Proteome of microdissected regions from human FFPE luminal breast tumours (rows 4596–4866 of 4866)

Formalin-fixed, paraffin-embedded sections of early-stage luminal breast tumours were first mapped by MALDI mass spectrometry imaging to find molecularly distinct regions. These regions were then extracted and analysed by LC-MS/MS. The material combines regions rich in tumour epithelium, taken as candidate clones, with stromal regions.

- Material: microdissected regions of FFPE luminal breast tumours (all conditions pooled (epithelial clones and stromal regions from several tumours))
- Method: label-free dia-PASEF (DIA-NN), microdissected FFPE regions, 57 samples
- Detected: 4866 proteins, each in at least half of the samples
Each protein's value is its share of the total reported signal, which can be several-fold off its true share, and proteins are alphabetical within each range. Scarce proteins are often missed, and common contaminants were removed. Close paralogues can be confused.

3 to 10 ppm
gene	protein
ABCB7	Iron-sulfur clusters transporter ABCB7, mitochondrial
ACOX1	Peroxisomal acyl-coenzyme A oxidase 1
ACP5	Tartrate-resistant acid phosphatase type 5
ACTR5	Actin-related protein 5
ADSS1	Adenylosuccinate synthetase isozyme 1
AFG2A	ATPase family gene 2 protein homolog A
ANAPC16	Anaphase-promoting complex subunit 16
ANAPC2	Anaphase-promoting complex subunit 2
ANKLE2	Ankyrin repeat and LEM domain-containing protein 2
ANKRD13D	Ankyrin repeat domain-containing protein 13D
ARHGEF10	Rho guanine nucleotide exchange factor 10
ARRB2	Beta-arrestin-2
ATP1B3	Sodium/potassium-transporting ATPase subunit beta-3
ATXN1	Ataxin-1
BAG1	BAG family molecular chaperone regulator 1
BCAT1	Branched-chain-amino-acid aminotransferase, cytosolic
BCCIP	BRCA2 and CDKN1A-interacting protein
BRAT1	Integrator complex assembly factor BRAT1
BRD1	Bromodomain-containing protein 1
BRD8	Bromodomain-containing protein 8
BUD31	Protein BUD31 homolog
C19orf47	Uncharacterized protein C19orf47
C2orf69	Mitochondrial protein C2orf69
CACTIN	Splicing factor Cactin
CARD8	Caspase recruitment domain-containing protein 8
CCDC97	Coiled-coil domain-containing protein 97
CEP41	Centrosomal protein of 41 kDa
CEPT1	Choline/ethanolaminephosphotransferase 1
CFAP410	Cilia- and flagella-associated protein 410
CLCN7	H(+)/Cl(-) exchange transporter 7
CNOT4	CCR4-NOT transcription complex subunit 4
CNOT6	CCR4-NOT transcription complex subunit 6
COPZ2	Coatomer subunit zeta-2
COQ5	2-methoxy-6-polyprenyl-1,4-benzoquinol methylase, mitochondrial
COQ8B	Atypical kinase COQ8B, mitochondrial
CWC15	Spliceosome-associated protein CWC15 homolog
D2HGDH	D-2-hydroxyglutarate dehydrogenase, mitochondrial
DDX39A	ATP-dependent RNA helicase DDX39A
DDX52	Probable ATP-dependent RNA helicase DDX52
DEGS1	Sphingolipid delta(4)-desaturase DES1
DHX57	Putative ATP-dependent RNA helicase DHX57
DNAJC2	DnaJ homolog subfamily C member 2
DNMT3A	DNA (cytosine-5)-methyltransferase 3A
EEF1AKMT2	EEF1A lysine methyltransferase 2
EHMT1	Histone-lysine N-methyltransferase EHMT1
EIF2D	Eukaryotic translation initiation factor 2D
EIF4ENIF1	Eukaryotic translation initiation factor 4E transporter
ELOA	Elongin-A
ELP5	Elongator complex protein 5
EMC4	ER membrane protein complex subunit 4
ERCC4	DNA repair endonuclease XPF
ERCC5	DNA excision repair protein ERCC-5
F8A1	40-kDa huntingtin-associated protein
FAM117B	Protein FAM117B
FAM120B	Constitutive coactivator of peroxisome proliferator-activated receptor gamma
FBXL20	F-box/LRR-repeat protein 20
FBXO3	F-box only protein 3
FCHSD2	F-BAR and double SH3 domains protein 2
FGL2	Fibroleukin
FILIP1L	Filamin A-interacting protein 1-like
FPGS	Folylpolyglutamate synthase, mitochondrial
FRYL	Protein furry homolog-like
GCC2	GRIP and coiled-coil domain-containing protein 2
GDPGP1	GDP-D-glucose phosphorylase 1
GFM2	Ribosome-releasing factor 2, mitochondrial
GLT8D1	Glycosyltransferase 8 domain-containing protein 1
GNE	Bifunctional UDP-N-acetylglucosamine 2-epimerase/N-acetylmannosamine kinase
GNL2	Nucleolar GTP-binding protein 2
GOLGA7	Golgin subfamily A member 7
GOLPH3L	Golgi phosphoprotein 3-like
GPATCH11	G patch domain-containing protein 11
GPR89A/GPR89B	Golgi pH regulator A
GRB7	Growth factor receptor-bound protein 7
GSE1	Genetic suppressor element 1
GTF2E1	General transcription factor IIE subunit 1
GTF3C4	General transcription factor 3C polypeptide 4
GUCY1B1	Guanylate cyclase soluble subunit beta-1
HEATR5B	HEAT repeat-containing protein 5B
HMG20A	High mobility group protein 20A
IFIT3	Interferon-induced protein with tetratricopeptide repeats 3
IFRD2	Interferon-related developmental regulator 2
IMP4	U3 small nucleolar ribonucleoprotein protein IMP4
INPP1	Inositol polyphosphate 1-phosphatase
INPP5B	Type II inositol 1,4,5-trisphosphate 5-phosphatase
INTS14	Integrator complex subunit 14
IRAK1	Interleukin-1 receptor-associated kinase 1
ITPR1	Inositol 1,4,5-trisphosphate-gated calcium channel ITPR1
JCAD	Junctional cadherin 5-associated protein
JMJD6	Bifunctional arginine demethylase and lysyl-hydroxylase JMJD6
KDM5A	Lysine-specific demethylase 5A
KIF16B	Kinesin-like protein KIF16B
KIF21A	Kinesin-like protein KIF21A
KYAT1	Kynurenine--oxoglutarate transaminase 1
LARP4	La-related protein 4
LDAH	Lipid droplet-associated hydrolase
LIPA	Lysosomal acid lipase/cholesteryl ester hydrolase
LMF2	Lipase maturation factor 2
LRRC41	Leucine-rich repeat-containing protein 41
LSM1	U6 snRNA-associated Sm-like protein LSm1
LYSMD1	LysM and putative peptidoglycan-binding domain-containing protein 1
MAK16	Protein MAK16 homolog
MAML1	Mastermind-like protein 1
MANSC1	MANSC domain-containing protein 1
MAP2K7	Dual specificity mitogen-activated protein kinase kinase 7
MAPK11	Mitogen-activated protein kinase 11
MAPKAPK3	MAP kinase-activated protein kinase 3
MAPRE3	Microtubule-associated protein RP/EB family member 3
MCL1	Induced myeloid leukemia cell differentiation protein Mcl-1
MDM1	Nuclear protein MDM1
MED29	Mediator of RNA polymerase II transcription subunit 29
MGME1	Mitochondrial genome maintenance exonuclease 1
MICALL2	MICAL-like protein 2
MIEF1	Mitochondrial ribosome and complex I assembly factor AltMIEF1
MINDY3	Ubiquitin carboxyl-terminal hydrolase MINDY-3
MKI67	Proliferation marker protein Ki-67
MKRN2	E3 ubiquitin-protein ligase makorin-2
MOCS2	Molybdopterin synthase catalytic subunit
MRPL28	Large ribosomal subunit protein bL28m
MRPS17	Small ribosomal subunit protein uS17m
MRPS18A	Large ribosomal subunit protein mL66
MTA3	Metastasis-associated protein MTA3
MTMR12	Myotubularin-related protein 12
MYD88	Myeloid differentiation primary response protein MyD88
NARS2	Asparaginyl-tRNA synthetase
NCF2	Neutrophil cytosol factor 2
NCOA6	Nuclear receptor coactivator 6
NFKBIE	NF-kappa-B inhibitor epsilon
NHLRC3	NHL repeat-containing protein 3
NISCH	Nischarin
NKIRAS1	NF-kappa-B inhibitor-interacting Ras-like protein 1
NOP53	Ribosome biogenesis protein NOP53
NOVA2	RNA-binding protein Nova-2
NPDC1	Neural proliferation differentiation and control protein 1
NSDHL	Sterol-4-alpha-carboxylate 3-dehydrogenase, decarboxylating
NUB1	NEDD8 ultimate buster 1
NUP188	Nucleoporin NUP188
NUP42	Nucleoporin NUP42
OMA1	Metalloendopeptidase OMA1, mitochondrial
OSBPL10	Oxysterol-binding protein-related protein 10
OSBPL11	Oxysterol-binding protein-related protein 11
OSBPL2	Oxysterol-binding protein-related protein 2
P4HTM	Transmembrane prolyl 4-hydroxylase
PABIR1	PPP2R1A-PPP2R2A-interacting phosphatase regulator 1
PARG	Poly(ADP-ribose) glycohydrolase
PCNT	Pericentrin
PDRG1	p53 and DNA damage-regulated protein 1
PEX11B	Peroxisomal membrane protein 11B
PEX6	Peroxisomal ATPase PEX6
PHF3	PHD finger protein 3
PLBD1	Phospholipase B-like 1
PLEKHA1	Pleckstrin homology domain-containing family A member 1
PLXNA2	Plexin-A2
PNO1	RNA-binding protein PNO1
PNPLA8	Calcium-independent phospholipase A2-gamma
POGK	Pogo transposable element with KRAB domain
POLE3	DNA polymerase epsilon subunit 3
PPP1R11	E3 ubiquitin-protein ligase PPP1R11
PPP1R3D	Protein phosphatase 1 regulatory subunit 3D
PPP2R1B	Serine/threonine-protein phosphatase 2A 65 kDa regulatory subunit A beta isoform
PRIM1	DNA primase small subunit
PROCR	Endothelial protein C receptor
PRPS2	Ribose-phosphate pyrophosphokinase 2
PRPSAP1	Phosphoribosyl pyrophosphate synthase-associated protein 1
PRXL2B	Prostamide/prostaglandin F synthase
PSEN1	Presenilin-1
PTPRS	Receptor-type tyrosine-protein phosphatase S
RAB12	Ras-related protein Rab-12
RAB32	Ras-related protein Rab-32
RABEPK	Rab9 effector protein with kelch motifs
RAD9A	Cell cycle checkpoint control protein RAD9A
RANGRF	Ran guanine nucleotide release factor
RAPGEF6	Rap guanine nucleotide exchange factor 6
RBM19	Probable RNA-binding protein 19
RBMX2	RNA-binding motif protein, X-linked 2
RBPJ	Recombining binding protein suppressor of hairless
RBSN	Rabenosyn-5
RCL1	RNA 3'-terminal phosphate cyclase-like protein
RFC3	Replication factor C subunit 3
RFT1	Man(5)GlcNAc(2)-PP-dolichol translocation protein RFT1
RFX5	DNA-binding protein RFX5
RFXAP	Regulatory factor X-associated protein
RICTOR	Rapamycin-insensitive companion of mTOR
RIOX2	Ribosomal oxygenase 2
RNASEL	2-5A-dependent ribonuclease
RPP25	Ribonuclease P protein subunit p25
RSBN1L	Lysine-specific demethylase RSBN1L
RTF2	Replication termination factor 2
RUNDC1	RUN domain-containing protein 1
RXRA	Retinoic acid receptor RXR-alpha
SCO2	Protein SCO2 homolog, mitochondrial
SCRN3	Secernin-3
SDE2	Splicing regulator SDE2
SENP3	Sentrin-specific protease 3
SENP7	Sentrin-specific protease 7
SESN3	Sestrin-3
SGF29	SAGA-associated factor 29
SGK3	Serine/threonine-protein kinase Sgk3
SIRT3	NAD-dependent protein deacetylase sirtuin-3, mitochondrial
SLBP	Histone RNA hairpin-binding protein
SLC35F6	Solute carrier family 35 member F6
SLC39A11	Zinc transporter ZIP11
SLX9	Ribosome biogenesis protein SLX9 homolog
SMAP	Small acidic protein
SMC6	Structural maintenance of chromosomes protein 6
SMG9	Nonsense-mediated mRNA decay factor SMG9
SMUG1	Single-strand selective monofunctional uracil DNA glycosylase
SMYD5	Protein-lysine N-trimethyltransferase SMYD5
SPATS2	Spermatogenesis-associated serine-rich protein 2
SPCS1	Signal peptidase complex subunit 1
SPG7	Mitochondrial inner membrane m-AAA protease component paraplegin
STAMBP	STAM-binding protein
STARD5	StAR-related lipid transfer protein 5
SUDS3	Sin3 histone deacetylase corepressor complex component SDS3
SURF1	Surfeit locus protein 1
SUZ12	Polycomb protein SUZ12
TAF6L	TAF6-like RNA polymerase II p300/CBP-associated factor-associated factor 65 kDa subunit 6L
TAF8	Transcription initiation factor TFIID subunit 8
TAOK2	Serine/threonine-protein kinase TAO2
TATDN3	Deoxyribonuclease TATDN3
TBCE	Tubulin-specific chaperone E
TFB1M	Dimethyladenosine transferase 1, mitochondrial
TFEB	Transcription factor EB
TGOLN2	Trans-Golgi network integral membrane protein 2
THAP11	THAP domain-containing protein 11
THOC7	THO complex subunit 7
TMED3	Transmembrane emp24 domain-containing protein 3
TMEM102	Transmembrane protein 102
TMEM128	Transmembrane protein 128
TMLHE	Trimethyllysine dioxygenase, mitochondrial
TMOD1	Tropomodulin-1
TNRC6B	Trinucleotide repeat-containing gene 6B protein
TOR2A	Torsin-2A
TOR4A	Torsin-4A
TRIM4	E3 ubiquitin-protein ligase TRIM4
TRMT11	tRNA (guanine(10)-N(2))-methyltransferase TRMT11
TRMT61A	tRNA (adenine(58)-N(1))-methyltransferase catalytic subunit TRMT61A
TSR2	Pre-rRNA-processing protein TSR2 homolog
TTC28	Tetratricopeptide repeat protein 28
TTC5	Tetratricopeptide repeat protein 5
TUSC2	Tumor suppressor candidate 2
TYK2	Non-receptor tyrosine-protein kinase TYK2
UFSP2	Ufm1-specific protease 2
UTP6	U3 small nucleolar RNA-associated protein 6 homolog
UXT	Protein UXT
VPS37B	Vacuolar protein sorting-associated protein 37B
WARS2	Tryptophan--tRNA ligase, mitochondrial
WDR45B	WD repeat domain phosphoinositide-interacting protein 3
WDR47	WD repeat-containing protein 47
WDR74	WD repeat-containing protein 74
WDSUB1	WD repeat, SAM and U-box domain-containing protein 1
WWOX	WW domain-containing oxidoreductase
ZC3H7A	Zinc finger CCCH domain-containing protein 7A
ZEB2	Zinc finger E-box-binding homeobox 2
ZER1	Protein zer-1 homolog
ZMAT2	Zinc finger matrin-type protein 2
ZNF22	Zinc finger protein 22
ZNF687	Zinc finger protein 687

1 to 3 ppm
symbol	protein name
ANAPC1	Anaphase-promoting complex subunit 1
ARMC5	Armadillo repeat-containing protein 5
ASNS	Asparagine synthetase [glutamine-hydrolyzing]
ASXL2	Putative Polycomb group protein ASXL2
CASC3	Protein CASC3
EMC9	ER membrane protein complex subunit 9
HYCC1	Hyccin
MED4	Mediator of RNA polymerase II transcription subunit 4
MTHFD1L	Monofunctional C1-tetrahydrofolate synthase, mitochondrial
MTMR14	Phosphatidylinositol-3,5-bisphosphate 3-phosphatase MTMR14
RAVER2	Ribonucleoprotein PTB-binding 2
RPF1	Ribosome production factor 1
SPAG1	Sperm-associated antigen 1
TEX10	Testis-expressed protein 10